## Cer 18:0;O2/26:0;O

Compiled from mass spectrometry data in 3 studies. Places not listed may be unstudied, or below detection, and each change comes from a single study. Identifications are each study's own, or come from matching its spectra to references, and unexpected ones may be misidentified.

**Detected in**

• ear skin (Mus musculus) | 2 studies
• intestinal lumen (Homo sapiens) | 1 study
• stool (Homo sapiens) | 1 study

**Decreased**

• Spade vs wild type at 4 weeks, in ear skin of mice at 4 weeks of age: 3.6-fold (n=3)
• Spade vs wild type at 8 weeks, in ear skin of mice at 8 weeks of age: 2.6-fold (n=4)